## Plasma metabolites of Costa Rican women without metabolic syndrome (untargeted negative-mode LC-MS)

This plasma comes from non-smoking adult women without metabolic syndrome. They served as controls in a population-based case-control study of myocardial infarction in Costa Rica, in which circulating metabolites are being related to habitual dietary patterns. Acidic and polar small molecules were measured by reversed-phase LC-MS in negative ion mode.

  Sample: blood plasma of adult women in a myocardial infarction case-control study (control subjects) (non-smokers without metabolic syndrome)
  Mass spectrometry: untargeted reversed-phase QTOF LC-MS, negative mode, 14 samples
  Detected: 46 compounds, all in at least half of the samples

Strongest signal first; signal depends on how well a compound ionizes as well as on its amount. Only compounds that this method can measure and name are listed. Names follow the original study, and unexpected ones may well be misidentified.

| Name | Seen in |
| --- | --- |
| 3-Methyl-2-oxopentanoic acid | 14/14 |
| Linoleic acid | 14/14 |
| Tryptophan | 14/14 |
| Phenylalanine | 14/14 |
| Hippuric acid | 13/14 |
| 2-Hydroxy-3-methylbutyric acid | 12/14 |
| cis-Aconitic acid | 14/14 |
| Theophylline | 13/14 |
| Palmitic acid | 14/14 |
| Dehydroascorbic acid | 11/14 |
| Tyrosine | 13/14 |
| LPC 16:0 | 14/14 |
| Stearic acid | 14/14 |
| Malic acid | 12/14 |
| Leucine | 12/14 |
| Isoleucine | 12/14 |
| Uridine | 14/14 |
| Cortisol | 14/14 |
| N-Acetylalanine | 14/14 |
| 3-(4-Hydroxyphenyl)lactic acid | 14/14 |
| Histidine | 13/14 |
| Ursodiol | 12/14 |
| Methylmalonic acid | 14/14 |
| 1-Methylxanthine | 13/14 |
| Xanthine | 14/14 |
| Salicylic acid | 14/14 |
| 3-Methylxanthine | 12/14 |
| 4-Pyridoxic acid | 13/14 |
| Gulonolactone | 14/14 |
| Sebacic acid | 14/14 |
| FA 22:4 | 14/14 |
| Citrulline | 13/14 |
| Suberic acid | 14/14 |
| Pantothenic acid | 14/14 |
| Adipic acid | 13/14 |
| Cortisone | 14/14 |
| 1,3,7-Trimethyluric acid | 11/14 |
| Ornithine | 14/14 |
| Glycocholic acid | 11/14 |
| Purine | 8/14 |
| Mandelic acid | 12/14 |
| Glutaric acid | 10/14 |
| Inosine | 7/14 |
| Benzoic acid | 14/14 |
| Biliverdin | 14/14 |
| Glycolithocholic acid | 11/14 |

Amino acids such as tryptophan, phenylalanine and tyrosine rank near the top, with branched-chain keto and hydroxy acids and free fatty acids including linoleic and palmitic acid. Dietary exposures are visible as hippuric acid and a series of caffeine metabolites (theophylline, 1- and 3-methylxanthine, 1,3,7-trimethyluric acid).